PF3D7_0933000 (CSTF domain-containing protein, putative) in Plasmodium falciparum [Q8I0W1]

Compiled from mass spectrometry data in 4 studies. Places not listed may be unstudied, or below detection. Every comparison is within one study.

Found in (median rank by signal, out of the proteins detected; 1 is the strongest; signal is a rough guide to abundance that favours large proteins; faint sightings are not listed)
- gametocytes — no. 1700 of 4300 (1 study)
- asexual blood stage (Plasmodium falciparum with Homo sapiens) — no. 2000 of 5900 (1 study)
- cultured cells (Plasmodium falciparum with Homo sapiens) — no. 1500 of 2600 (1 study)
- cultured cells — no. 1900 of 3800 (2 studies, 1500 to 2300)